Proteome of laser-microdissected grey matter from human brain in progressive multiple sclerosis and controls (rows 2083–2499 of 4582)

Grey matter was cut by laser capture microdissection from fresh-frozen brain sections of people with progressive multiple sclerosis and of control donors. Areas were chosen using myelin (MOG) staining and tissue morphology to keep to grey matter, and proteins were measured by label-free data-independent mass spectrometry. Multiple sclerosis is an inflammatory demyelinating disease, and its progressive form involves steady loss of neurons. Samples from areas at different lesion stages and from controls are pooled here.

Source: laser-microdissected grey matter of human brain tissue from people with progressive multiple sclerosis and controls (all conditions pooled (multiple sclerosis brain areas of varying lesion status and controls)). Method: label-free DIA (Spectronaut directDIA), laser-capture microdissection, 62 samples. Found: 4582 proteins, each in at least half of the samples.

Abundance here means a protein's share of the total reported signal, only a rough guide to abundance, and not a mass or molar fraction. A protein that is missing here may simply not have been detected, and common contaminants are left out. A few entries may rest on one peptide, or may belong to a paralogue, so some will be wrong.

2083. DIP2C  54 ppm
2084. PDE12  54 ppm
2085. ISCA1  54 ppm
2086. RBM14  54 ppm
2087. GDPD1  54 ppm
2088. FAM171B  54 ppm
2089. CLINT1  54 ppm
2090. ERO1A  54 ppm
2091. CUL5  54 ppm
2092. ACOT8  54 ppm
2093. CLASP2  54 ppm
2094. LZTS1  53 ppm
2095. CARHSP1  53 ppm
2096. TNS3  53 ppm
2097. SYNRG  53 ppm
2098. NCK1  53 ppm
2099. MRPS22  53 ppm
2100. GAS7  53 ppm
2101. RAB1B  53 ppm
2102. EDF1  53 ppm
2103. ARL6IP1  53 ppm
2104. PCDH9  53 ppm
2105. ACADS  53 ppm
2106. DNPH1  53 ppm
2107. RDH13  53 ppm
2108. BAG6  53 ppm
2109. ARL2  53 ppm
2110. OSBPL8  53 ppm
2111. HGS  53 ppm
2112. AZGP1  53 ppm
2113. POLDIP2  53 ppm
2114. SLC2A5  53 ppm
2115. MTMR6  53 ppm
2116. ANP32E  53 ppm
2117. ARHGAP26  53 ppm
2118. CMBL  53 ppm
2119. TPD52L1  53 ppm
2120. TRAPPC10  53 ppm
2121. PRPF19  53 ppm
2122. LARS2  53 ppm
2123. LYPLAL1  53 ppm
2124. TWF2  53 ppm
2125. EIF3C  52 ppm
2126. UBQLN4  52 ppm
2127. TBC1D17  52 ppm
2128. ANKMY2  52 ppm
2129. TAOK1  52 ppm
2130. PITPNB  52 ppm
2131. OPTN  52 ppm
2132. ATAT1  52 ppm
2133. RAPGEF4  52 ppm
2134. GAD2  52 ppm
2135. PLEKHB1  52 ppm
2136. UPF1  52 ppm
2137. AP1M1  52 ppm
2138. SCN2B  52 ppm
2139. RAB27B  52 ppm
2140. FAM98B  52 ppm
2141. MTMR2  52 ppm
2142. SF3B1  52 ppm
2143. DST  52 ppm
2144. FAM171A2  52 ppm
2145. LYZ  52 ppm
2146. MT-ND1  52 ppm
2147. C11orf54  52 ppm
2148. CNN3  52 ppm
2149. HMGA1  52 ppm
2150. S100A8  52 ppm
2151. CMTM4  51 ppm
2152. ARCN1  51 ppm
2153. AGFG1  51 ppm
2154. RIMS3  51 ppm
2155. CAMSAP3  51 ppm
2156. RPL24  51 ppm
2157. RDH11  51 ppm
2158. NUDCD3  51 ppm
2159. PRICKLE1  51 ppm
2160. ARFIP2  51 ppm
2161. GPD1  51 ppm
2162. PON2  51 ppm
2163. PKP1  51 ppm
2164. PABPC4  51 ppm
2165. GFM1  51 ppm
2166. LYSMD2  51 ppm
2167. CHGA  51 ppm
2168. ADPRS  51 ppm
2169. CCDC92  51 ppm
2170. NUDCD2  51 ppm
2171. MECR  51 ppm
2172. PTPRA  51 ppm
2173. RETREG3  51 ppm
2174. HMOX2  51 ppm
2175. AKR1C1  51 ppm
2176. EXOG  51 ppm
2177. AARSD1  51 ppm
2178. ASPA  51 ppm
2179. SRC  51 ppm
2180. RIMS1  51 ppm
2181. LRRC40  51 ppm
2182. APOA4  50 ppm
2183. SLC7A5  50 ppm
2184. SCN1B  50 ppm
2185. DAD1  50 ppm
2186. SCFD1  50 ppm
2187. RARS1  50 ppm
2188. TINAGL1  50 ppm
2189. DENR  50 ppm
2190. SERPINC1  50 ppm
2191. MICOS13  50 ppm
2192. CYTH3  50 ppm
2193. GRPEL1  50 ppm
2194. SORL1  50 ppm
2195. TOMM34  50 ppm
2196. WIPF2  50 ppm
2197. S100A11  50 ppm
2198. PICALM  50 ppm
2199. PPP1R9A  50 ppm
2200. MXRA7  50 ppm
2201. ZC2HC1A  50 ppm
2202. PANK2  49 ppm
2203. SHISA4  49 ppm
2204. SLC24A4  49 ppm
2205. ADO  49 ppm
2206. MOB2  49 ppm
2207. NQO2  49 ppm
2208. PDCD10  49 ppm
2209. FAH  49 ppm
2210. UROD  49 ppm
2211. BMERB1  49 ppm
2212. RPL18A  49 ppm
2213. MT-CO1  49 ppm
2214. WDR48  49 ppm
2215. COPZ1  49 ppm
2216. ARL15  49 ppm
2217. NUDT11  49 ppm
2218. GIPC1  49 ppm
2219. ANK1  49 ppm
2220. DCTN6  49 ppm
2221. FUS  49 ppm
2222. DGUOK  49 ppm
2223. MBLAC2  49 ppm
2224. GRIA1  49 ppm
2225. RBX1  49 ppm
2226. UBA6  49 ppm
2227. TMEM35A  49 ppm
2228. KIFBP  49 ppm
2229. ITPK1  49 ppm
2230. PPP1R12A  49 ppm
2231. ACP2  49 ppm
2232. UGGT1  49 ppm
2233. FAF2  48 ppm
2234. NENF  48 ppm
2235. DNAJC19  48 ppm
2236. MTMR1  48 ppm
2237. ALDH3A2  48 ppm
2238. RPL35A  48 ppm
2239. USP9X  48 ppm
2240. HINT2  48 ppm
2241. XPO7  48 ppm
2242. PTPN5  48 ppm
2243. MCTS1  48 ppm
2244. MACROH2A2  48 ppm
2245. PARVA  48 ppm
2246. ECI1  48 ppm
2247. ITGAV  48 ppm
2248. ABCA5  48 ppm
2249. RALY  48 ppm
2250. UBFD1  48 ppm
2251. RIMBP2  48 ppm
2252. RNF126  48 ppm
2253. CLIP2  48 ppm
2254. UBR4  48 ppm
2255. SARS2  48 ppm
2256. SNX17  48 ppm
2257. CYBRD1  48 ppm
2258. MYEF2  48 ppm
2259. SLC25A23  48 ppm
2260. ERC2  48 ppm
2261. CAVIN1  48 ppm
2262. SH3PXD2A  48 ppm
2263. ANKRD29  48 ppm
2264. NGEF  47 ppm
2265. CCDC177  47 ppm
2266. EIF3K  47 ppm
2267. CD44  47 ppm
2268. VPS51  47 ppm
2269. SRSF6  47 ppm
2270. HIP1  47 ppm
2271. GSTT2B  47 ppm
2272. CTSV  47 ppm
2273. DNAJB11  47 ppm
2274. SPAG9  47 ppm
2275. TMEM245  47 ppm
2276. EIF5B  47 ppm
2277. TMX3  47 ppm
2278. TENM2  47 ppm
2279. SORBS2  47 ppm
2280. GSPT1  47 ppm
2281. ABHD16A  47 ppm
2282. FECH  47 ppm
2283. SPARCL1  47 ppm
2284. SLC25A27  47 ppm
2285. SRP9  47 ppm
2286. PRRT1  47 ppm
2287. TSNAX  47 ppm
2288. UBE2R2  47 ppm
2289. ACSF3  47 ppm
2290. TIMM44  47 ppm
2291. MYADM  47 ppm
2292. CAMKK2  47 ppm
2293. SEC61B  47 ppm
2294. TRA2B  47 ppm
2295. USP11  46 ppm
2296. HDHD3  46 ppm
2297. PPP2CA  46 ppm
2298. SHISA7  46 ppm
2299. MMUT  46 ppm
2300. GPC1  46 ppm
2301. MPP1  46 ppm
2302. IBA57  46 ppm
2303. RAB23  46 ppm
2304. ABRACL  46 ppm
2305. CAMK4  46 ppm
2306. RASGRF2  46 ppm
2307. INF2  46 ppm
2308. COPE  46 ppm
2309. COPG2  46 ppm
2310. BCLAF1  46 ppm
2311. UBXN1  46 ppm
2312. UCHL3  46 ppm
2313. CPNE8  46 ppm
2314. SCFD2  46 ppm
2315. RABGGTA  46 ppm
2316. GSTZ1  46 ppm
2317. TECR  46 ppm
2318. MT1X  46 ppm
2319. PVALB  46 ppm
2320. PSMD12  46 ppm
2321. RANBP6  46 ppm
2322. ILVBL  46 ppm
2323. PSMB5  46 ppm
2324. GCDH  46 ppm
2325. VPS16  46 ppm
2326. TSC2  46 ppm
2327. UFD1  46 ppm
2328. RABGAP1  46 ppm
2329. TMX1  45 ppm
2330. SNX4  45 ppm
2331. ACACA  45 ppm
2332. PTPRD  45 ppm
2333. PIP4P2  45 ppm
2334. TACC1  45 ppm
2335. KPNA3  45 ppm
2336. LRSAM1  45 ppm
2337. PLEKHA6  45 ppm
2338. NPTXR  45 ppm
2339. AGPAT5  45 ppm
2340. AJM1  45 ppm
2341. MYO1D  45 ppm
2342. MFSD6  45 ppm
2343. GHITM  45 ppm
2344. TMEM33  45 ppm
2345. PPP2R5B  45 ppm
2346. EXOC3  45 ppm
2347. KCTD16  45 ppm
2348. ARHGEF11  45 ppm
2349. CACNB4  45 ppm
2350. BAG5  45 ppm
2351. NOMO1  45 ppm
2352. ELAVL3  45 ppm
2353. SRP14  45 ppm
2354. RABL2A/RABL2B  45 ppm
2355. ACOX1  45 ppm
2356. PTGR2  45 ppm
2357. GABRB2  45 ppm
2358. GNG13  45 ppm
2359. TERF2IP  45 ppm
2360. MAP1S  45 ppm
2361. HIP1R  45 ppm
2362. DNPEP  45 ppm
2363. IGLON5  45 ppm
2364. SLIRP  45 ppm
2365. UQCC2  45 ppm
2366. BCKDHB  44 ppm
2367. SLC25A25  44 ppm
2368. ECPAS  44 ppm
2369. EIF4A3  44 ppm
2370. CRBN  44 ppm
2371. KTN1  44 ppm
2372. SRSF10  44 ppm
2373. SYNE1  44 ppm
2374. NEDD4L  44 ppm
2375. RPL10  44 ppm
2376. GORASP2  44 ppm
2377. MCCC2  44 ppm
2378. SNX30  44 ppm
2379. CD82  44 ppm
2380. HERC4  44 ppm
2381. ECI2  44 ppm
2382. TCEAL6  44 ppm
2383. MTURN  44 ppm
2384. LRRTM3  44 ppm
2385. PRMT5  44 ppm
2386. CNNM2  44 ppm
2387. LGI3  44 ppm
2388. ATG4B  44 ppm
2389. SUGP2  44 ppm
2390. GOLGA7B  44 ppm
2391. TNPO2  44 ppm
2392. PTK2  44 ppm
2393. SMAP1  44 ppm
2394. GAK  44 ppm
2395. ACAA1  44 ppm
2396. TMED10  44 ppm
2397. DMWD  44 ppm
2398. SF3A3  44 ppm
2399. BCAT1  44 ppm
2400. VPS45  43 ppm
2401. MICAL3  43 ppm
2402. COASY  43 ppm
2403. ARHGEF12  43 ppm
2404. CCZ1B/CCZ1  43 ppm
2405. HCN1  43 ppm
2406. ISOC2  43 ppm
2407. EEA1  43 ppm
2408. SNX6  43 ppm
2409. VIPAS39  43 ppm
2410. SNX5  43 ppm
2411. PSMB3  43 ppm
2412. MCCC1  43 ppm
2413. ABHD11  43 ppm
2414. ADGRB3  43 ppm
2415. MNDA  43 ppm
2416. AIP  43 ppm
2417. NDUFAF4  43 ppm
2418. PRODH  43 ppm
2419. RAB21  43 ppm
2420. SLC25A1  43 ppm
2421. AP1S1  43 ppm
2422. FMC1  43 ppm
2423. UBE2D1/UBE2D4  43 ppm
2424. RPL32  43 ppm
2425. EIF3B  43 ppm
2426. OPALIN  43 ppm
2427. RBM12  43 ppm
2428. FDX1  43 ppm
2429. PRPH  43 ppm
2430. CHRM1  43 ppm
2431. CRTAC1  42 ppm
2432. CUL4B  42 ppm
2433. TRAPPC4  42 ppm
2434. PCP4L1  42 ppm
2435. STXBP3  42 ppm
2436. KYAT1  42 ppm
2437. NEO1  42 ppm
2438. SF1  42 ppm
2439. ARG1  42 ppm
2440. NAPEPLD  42 ppm
2441. HSPB8  42 ppm
2442. CRP  42 ppm
2443. SHMT2  42 ppm
2444. AGAP2  42 ppm
2445. TIAM2  42 ppm
2446. CSNK1E  42 ppm
2447. EML2  42 ppm
2448. BPGM  42 ppm
2449. THNSL1  42 ppm
2450. TBCD  42 ppm
2451. MSI2  42 ppm
2452. PRUNE1  42 ppm
2453. CBARP  42 ppm
2454. SNAPIN  42 ppm
2455. ELOC  42 ppm
2456. TIMM50  42 ppm
2457. ELMO2  42 ppm
2458. TIAL1  42 ppm
2459. TRAPPC1  42 ppm
2460. NHERF2  42 ppm
2461. NUDT5  41 ppm
2462. SERPINB1  41 ppm
2463. CPNE7  41 ppm
2464. SLC9A6  41 ppm
2465. MRPL58  41 ppm
2466. PPP1R1B  41 ppm
2467. RPL34  41 ppm
2468. CLIP1  41 ppm
2469. ARRB1  41 ppm
2470. NUDT16  41 ppm
2471. NRAS  41 ppm
2472. CHMP3  41 ppm
2473. IMPDH2  41 ppm
2474. DIAPH2  41 ppm
2475. CNTFR  41 ppm
2476. CPPED1  41 ppm
2477. SEC13  41 ppm
2478. SPRYD4  41 ppm
2479. PPFIA4  41 ppm
2480. ACTL6B  41 ppm
2481. PIN4  41 ppm
2482. CAB39L  41 ppm
2483. NID1  41 ppm
2484. AHNAK2  41 ppm
2485. GNG5  41 ppm
2486. SLC9A1  41 ppm
2487. TOR1AIP1  41 ppm
2488. STX6  40 ppm
2489. SDR39U1  40 ppm
2490. CACNG2  40 ppm
2491. C1orf198  40 ppm
2492. MLYCD  40 ppm
2493. PRKAA1  40 ppm
2494. FMR1  40 ppm
2495. HDAC2  40 ppm
2496. LGALS3BP  40 ppm
2497. APLP1  40 ppm
2498. SYAP1  40 ppm
2499. ACTR1B  40 ppm